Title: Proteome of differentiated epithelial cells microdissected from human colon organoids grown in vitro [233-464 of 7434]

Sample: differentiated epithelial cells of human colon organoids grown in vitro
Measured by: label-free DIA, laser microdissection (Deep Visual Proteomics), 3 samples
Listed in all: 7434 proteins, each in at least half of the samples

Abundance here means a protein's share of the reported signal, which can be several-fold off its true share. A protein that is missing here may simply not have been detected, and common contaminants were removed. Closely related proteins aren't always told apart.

ATP synthase F(1) complex subunit delta, mitochondrial (ATP5F1D): 620 ppm; F-actin-capping protein subunit beta (CAPZB): 620 ppm; Protein SET (SET): 620 ppm; Methanethiol oxidase (SELENBP1): 620 ppm; 14-3-3 protein sigma (SFN): 610 ppm; Actin-related protein 2/3 complex subunit 4 (ARPC4): 610 ppm; Delta(14)-sterol reductase LBR (LBR): 610 ppm; Inorganic pyrophosphatase (PPA1): 610 ppm; Polyadenylate-binding protein 1 (PABPC1): 610 ppm; Transmembrane emp24 domain-containing protein 9 (TMED9): 600 ppm; Activated RNA polymerase II transcriptional coactivator p15 (SUB1): 600 ppm; Small ribosomal subunit protein uS13 (RPS18): 600 ppm; Non-selective voltage-gated ion channel VDAC2 (VDAC2): 600 ppm; T-complex protein 1 subunit beta (CCT2): 600 ppm; Electron transfer flavoprotein subunit beta (ETFB): 590 ppm; T-complex protein 1 subunit zeta (CCT6A): 590 ppm; Aldo-keto reductase family 1 member D1 (AKR1D1): 590 ppm; T-complex protein 1 subunit theta (CCT8): 590 ppm; Uncharacterized bromodomain-containing protein 10 (BRD10): 590 ppm; Prothymosin alpha (PTMA): 590 ppm; ATP synthase peripheral stalk subunit OSCP, mitochondrial (ATP5PO): 590 ppm; Sorcin (SRI): 580 ppm; Rab GDP dissociation inhibitor beta (GDI2): 580 ppm.
Stress-induced-phosphoprotein 1 (STIP1): 580 ppm; Serine/arginine-rich splicing factor 7 (SRSF7): 580 ppm; Large ribosomal subunit protein uL10 (RPLP0): 580 ppm; Trifunctional enzyme subunit beta, mitochondrial (HADHB): 580 ppm; Leucine-rich repeat-containing protein 59 (LRRC59): 570 ppm; Cytochrome b-c1 complex subunit Rieske, mitochondrial (UQCRFS1): 570 ppm; Adenosine 5'-monophosphoramidase HINT1 (HINT1): 570 ppm; Small ribosomal subunit protein uS9 (RPS16): 570 ppm; Heterogeneous nuclear ribonucleoprotein R (HNRNPR): 570 ppm; Translocon-associated protein subunit alpha (SSR1): 570 ppm; Actin-related protein 2/3 complex subunit 2 (ARPC2): 570 ppm; ERO1-like protein alpha (ERO1A): 560 ppm; Small ribosomal subunit protein uS8 (RPS15A): 560 ppm; 14-3-3 protein beta/alpha (YWHAB): 560 ppm; Cystatin-B (CSTB): 560 ppm; Succinate dehydrogenase [ubiquinone] flavoprotein subunit, mitochondrial (SDHA): 560 ppm; Protein S100-A14 (S100A14): 560 ppm; Basigin (BSG): 560 ppm; Complement component 1 Q subcomponent-binding protein, mitochondrial (C1QBP): 560 ppm; NAD(P)H dehydrogenase [quinone] 1 (NQO1): 560 ppm; Poly(rC)-binding protein 1 (PCBP1): 560 ppm; Acetyl-coenzyme A synthetase, cytoplasmic (ACSS2): 550 ppm; Vinculin (VCL): 550 ppm.
Catalase (CAT): 550 ppm; Ras-related protein Rab-11B (RAB11B): 550 ppm; Collagen alpha-1(I) chain (COL1A1): 550 ppm; SH3 domain and tetratricopeptide repeat-containing protein 2 (SH3TC2): 550 ppm; Vesicular integral-membrane protein VIP36 (LMAN2): 540 ppm; Delta-1-pyrroline-5-carboxylate synthase (ALDH18A1): 540 ppm; Small ribosomal subunit protein eS10 (RPS10): 540 ppm; Importin subunit beta-1 (KPNB1): 540 ppm; B-cell receptor-associated protein 31 (BCAP31): 540 ppm; ATP synthase peripheral stalk subunit d, mitochondrial (ATP5PD): 540 ppm; Thioredoxin domain-containing protein 17 (TXNDC17): 540 ppm; Cadherin-1 (CDH1): 540 ppm; Electron transfer flavoprotein subunit alpha, mitochondrial (ETFA): 540 ppm; Lanosterol 14-alpha demethylase (CYP51A1): 530 ppm; Leucine-rich PPR motif-containing protein, mitochondrial (LRPPRC): 530 ppm; Aspartate aminotransferase, mitochondrial (GOT2): 530 ppm; Small ribosomal subunit protein uS17 (RPS11): 530 ppm; RNA-binding motif protein, X chromosome (RBMX): 530 ppm; T-complex protein 1 subunit alpha (TCP1): 530 ppm; Heterogeneous nuclear ribonucleoprotein A/B (HNRNPAB): 530 ppm; Sulfide:quinone oxidoreductase, mitochondrial (SQOR): 530 ppm; ATP synthase F(1) complex subunit gamma, mitochondrial (ATP5F1C): 530 ppm; Tropomyosin beta chain (TPM2): 520 ppm.
T-complex protein 1 subunit delta (CCT4): 520 ppm; Sulfotransferase 1A1 (SULT1A1): 520 ppm; Non-selective voltage-gated ion channel VDAC1 (VDAC1): 520 ppm; Peroxisomal multifunctional enzyme type 2 (HSD17B4): 520 ppm; Heterogeneous nuclear ribonucleoprotein M (HNRNPM): 520 ppm; Proteasome subunit alpha type-7 (PSMA7): 520 ppm; Bifunctional phosphoribosylaminoimidazole carboxylase/phosphoribosylaminoimidazole succinocarboxamide synthetase (PAICS): 510 ppm; Signal recognition particle 9 kDa protein (SRP9): 510 ppm; Dolichyl-diphosphooligosaccharide--protein glycosyltransferase subunit 1 (RPN1): 510 ppm; UTP--glucose-1-phosphate uridylyltransferase (UGP2): 510 ppm; Small ribosomal subunit protein uS10 (RPS20): 510 ppm; Polypyrimidine tract-binding protein 1 (PTBP1): 510 ppm; Unconventional myosin-Id (MYO1D): 510 ppm; Large ribosomal subunit protein uL24 (RPL26): 500 ppm; Thrombospondin-1 (THBS1): 500 ppm; Hepatoma-derived growth factor (HDGF): 500 ppm; Annexin A4 (ANXA4): 500 ppm; RNA-binding protein EWS (EWSR1): 500 ppm; GTP:AMP phosphotransferase AK3, mitochondrial (AK3): 500 ppm; Peroxiredoxin-6 (PRDX6): 500 ppm; T-complex protein 1 subunit epsilon (CCT5): 500 ppm; Malectin (MLEC): 500 ppm; Large ribosomal subunit protein uL6 (RPL9): 500 ppm.
Band 4.1-like protein 2 (EPB41L2): 500 ppm; Alcohol dehydrogenase class-3 (ADH5): 490 ppm; Histone H1.0 (H1-0): 490 ppm; Prostaglandin E synthase 3 (PTGES3): 490 ppm; CD9 antigen (CD9): 490 ppm; Aconitate hydratase, mitochondrial (ACO2): 490 ppm; Glycogen phosphorylase, brain form (PYGB): 490 ppm; Argininosuccinate synthase (ASS1): 490 ppm; Complement C3 (C3): 480 ppm; Vacuolar protein sorting-associated protein 4B (VPS4B): 480 ppm; LIM domain and actin-binding protein 1 (LIMA1): 480 ppm; Guanine nucleotide-binding protein G(I)/G(S)/G(T) subunit beta-1 (GNB1): 480 ppm; ATP synthase peripheral stalk subunit b, mitochondrial (ATP5PB): 480 ppm; UMP-CMP kinase (CMPK1): 480 ppm; Protein POF1B (POF1B): 480 ppm; Collagen alpha-2(VI) chain (COL6A2): 480 ppm; Persulfide dioxygenase ETHE1, mitochondrial (ETHE1): 480 ppm; Trifunctional enzyme subunit alpha, mitochondrial (HADHA): 480 ppm; U1 small nuclear ribonucleoprotein 70 kDa (SNRNP70): 480 ppm; RNA-binding protein 14 (RBM14): 470 ppm; Tricarboxylate transport protein, mitochondrial (SLC25A1): 470 ppm; Alcohol dehydrogenase 1C (ADH1C): 470 ppm; Mucin-2 (MUC2): 470 ppm.
Transformer-2 protein homolog beta (TRA2B): 460 ppm; Histone H2A type 2-B (H2AC21): 460 ppm; Bifunctional 3'-phosphoadenosine 5'-phosphosulfate synthase 2 (PAPSS2): 460 ppm; Pyruvate dehydrogenase E1 component subunit alpha, somatic form, mitochondrial (PDHA1): 460 ppm; Macrophage migration inhibitory factor (MIF): 460 ppm; Large ribosomal subunit protein uL14 (RPL23): 460 ppm; Core histone macro-H2A.1 (MACROH2A1): 460 ppm; Adenylyl cyclase-associated protein 1 (CAP1): 460 ppm; Plakophilin-3 (PKP3): 460 ppm; Microsomal glutathione S-transferase 2 (MGST2): 460 ppm; Actin-related protein 2/3 complex subunit 3 (ARPC3): 460 ppm; Cytoplasmic dynein 1 heavy chain 1 (DYNC1H1): 460 ppm; Ornithine aminotransferase, mitochondrial (OAT): 450 ppm; Ribosome-binding protein 1 (RRBP1): 450 ppm; Malate dehydrogenase, cytoplasmic (MDH1): 450 ppm; Actin-related protein 3 (ACTR3): 450 ppm; Prolyl 4-hydroxylase subunit alpha-1 (P4HA1): 450 ppm; Plakophilin-2 (PKP2): 450 ppm; Catenin delta-1 (CTNND1): 450 ppm; Serine/arginine-rich splicing factor 1 (SRSF1): 440 ppm; Large ribosomal subunit protein uL13 (RPL13A): 440 ppm; Thymosin beta-4 (TMSB4X): 440 ppm; Src substrate cortactin (CTTN): 440 ppm.
Membrane-associated progesterone receptor component 1 (PGRMC1): 440 ppm; 2,4-dienoyl-CoA reductase [(3E)-enoyl-CoA-producing], mitochondrial (DECR1): 440 ppm; 26S proteasome regulatory subunit 4 (PSMC1): 440 ppm; Periostin (POSTN): 440 ppm, seen in 2 of 3; Heterogeneous nuclear ribonucleoprotein F (HNRNPF): 440 ppm; Large ribosomal subunit protein eL14 (RPL14): 430 ppm; MICOS complex subunit MIC60 (IMMT): 430 ppm; Putative coiled-coil-helix-coiled-coil-helix domain-containing protein CHCHD2P9, mitochondrial (CHCHD2P9/CHCHD2): 430 ppm; Staphylococcal nuclease domain-containing protein 1 (SND1): 430 ppm; Fumarate hydratase, mitochondrial (FH): 430 ppm; Lysozyme C (LYZ): 430 ppm; Large ribosomal subunit protein eL34 (RPL34): 430 ppm; Dolichyl-diphosphooligosaccharide--protein glycosyltransferase 48 kDa subunit (DDOST): 430 ppm; Dihydropyrimidinase-related protein 2 (DPYSL2): 430 ppm; Cytochrome c1, heme protein, mitochondrial (CYC1): 430 ppm; Heterogeneous nuclear ribonucleoprotein L (HNRNPL): 430 ppm; Adenylate kinase 2, mitochondrial (AK2): 420 ppm; Phosphoenolpyruvate carboxykinase, cytosolic [GTP] (PCK1): 420 ppm; High mobility group protein HMG-I/HMG-Y (HMGA1): 420 ppm; Small nuclear ribonucleoprotein Sm D2 (SNRPD2): 420 ppm; T-complex protein 1 subunit eta (CCT7): 420 ppm; Small nuclear ribonucleoprotein-associated proteins B and B' (SNRPB): 420 ppm; Annexin A11 (ANXA11): 420 ppm.
Calreticulin (CALR): 420 ppm; ATP-dependent RNA helicase A (DHX9): 420 ppm; N-acetylneuraminate-9-phosphate synthase (NANS): 410 ppm; Proteasome activator complex subunit 1 (PSME1): 410 ppm; Guanine nucleotide-binding protein G(i) subunit alpha-2 (GNAI2): 410 ppm; Laminin subunit beta-1 (LAMB1): 410 ppm; Parkinson disease protein 7 (PARK7): 410 ppm; Large ribosomal subunit protein eL24 (RPL24): 410 ppm; Integrin beta-4 (ITGB4): 410 ppm; Cytosolic non-specific dipeptidase (CNDP2): 410 ppm; X-ray repair cross-complementing protein 6 (XRCC6): 400 ppm; Eukaryotic translation initiation factor 4 gamma 1 (EIF4G1): 400 ppm; Phosphoenolpyruvate carboxykinase [GTP], mitochondrial (PCK2): 400 ppm; Dolichyl-diphosphooligosaccharide--protein glycosyltransferase subunit 2 (RPN2): 400 ppm; Glutamate dehydrogenase 1, mitochondrial (GLUD1): 400 ppm; Coatomer subunit beta' (COPB2): 400 ppm; Tubulin-specific chaperone A (TBCA): 400 ppm; Long-chain-fatty-acid--CoA ligase 5 (ACSL5): 400 ppm; Scavenger receptor cysteine-rich domain-containing protein DMBT1 (DMBT1): 400 ppm; Large ribosomal subunit protein uL3 (RPL3): 400 ppm; Alpha-actinin-1 (ACTN1): 400 ppm; Hydroxymethylglutaryl-CoA synthase, cytoplasmic (HMGCS1): 390 ppm; Far upstream element-binding protein 1 (FUBP1): 390 ppm.
HLA class I histocompatibility antigen, A alpha chain (HLA-A): 390 ppm; NADPH--cytochrome P450 reductase (POR): 390 ppm; Nicotinamide phosphoribosyltransferase (NAMPT): 390 ppm; Ras-related protein Rab-15 (RAB15): 390 ppm; Mitochondrial adenyl nucleotide antiporter SLC25A24 (SLC25A24): 390 ppm; Transmembrane emp24 domain-containing protein 10 (TMED10): 390 ppm; Transcription intermediary factor 1-beta (TRIM28): 390 ppm; Squalene synthase (FDFT1): 390 ppm; Small ribosomal subunit protein eS7 (RPS7): 390 ppm; Far upstream element-binding protein 2 (KHSRP): 390 ppm; ATPase inhibitor, mitochondrial (ATP5IF1): 390 ppm; Myristoylated alanine-rich C-kinase substrate (MARCKS): 390 ppm; Heterogeneous nuclear ribonucleoprotein Q (SYNCRIP): 380 ppm; Actin, gamma-enteric smooth muscle (ACTG2): 380 ppm; Galectin-3-binding protein (LGALS3BP): 380 ppm; ATP synthase F(0) complex subunit g, mitochondrial (ATP5MG): 380 ppm; Proliferation-associated protein 2G4 (PA2G4): 380 ppm; Ras-related protein Rab-5C (RAB5C): 380 ppm; Diablo IAP-binding mitochondrial protein (DIABLO): 380 ppm; Large ribosomal subunit protein uL18 (RPL5): 380 ppm; Leukocyte elastase inhibitor (SERPINB1): 380 ppm; Splicing factor U2AF 35 kDa subunit (U2AF1): 380 ppm; Tropomyosin alpha-1 chain (TPM1): 380 ppm.
Large ribosomal subunit protein uL5 (RPL11): 380 ppm; Small ribosomal subunit protein eS12 (RPS12): 380 ppm; Carbonyl reductase [NADPH] 1 (CBR1): 380 ppm; Calpain-1 catalytic subunit (CAPN1): 380 ppm; Ras-related protein Rab-6A (RAB6A): 370 ppm; Proteasome subunit beta type-1 (PSMB1): 370 ppm; Lamin-B2 (LMNB2): 370 ppm; Dihydrolipoyllysine-residue acetyltransferase component of pyruvate dehydrogenase complex, mitochondrial (DLAT): 370 ppm; Lamina-associated polypeptide 2, isoforms beta/gamma (TMPO): 370 ppm; Rho GDP-dissociation inhibitor 1 (ARHGDIA): 370 ppm; Bifunctional purine biosynthesis protein ATIC (ATIC): 370 ppm; Proteasome subunit alpha type-4 (PSMA4): 370 ppm; Bifunctional glutamate/proline--tRNA ligase (EPRS1): 370 ppm; Amine oxidase [flavin-containing] A (MAOA): 370 ppm; Nucleoside diphosphate kinase B (NME2): 370 ppm; Serpin B6 (SERPINB6): 370 ppm; DNA-dependent protein kinase catalytic subunit (PRKDC): 360 ppm; Heterogeneous nuclear ribonucleoprotein H (HNRNPH1): 360 ppm; Putative heat shock protein HSP 90-beta 4 (HSP90AB4P): 360 ppm; Alpha-aminoadipic semialdehyde dehydrogenase (ALDH7A1): 360 ppm; Small ribosomal subunit protein eS6 (RPS6): 360 ppm; Nascent polypeptide-associated complex subunit alpha, muscle-specific form (NACA): 360 ppm; Reticulon-4 (RTN4): 360 ppm.
C-1-tetrahydrofolate synthase, cytoplasmic (MTHFD1): 360 ppm; Thioredoxin domain-containing protein 5 (TXNDC5): 360 ppm.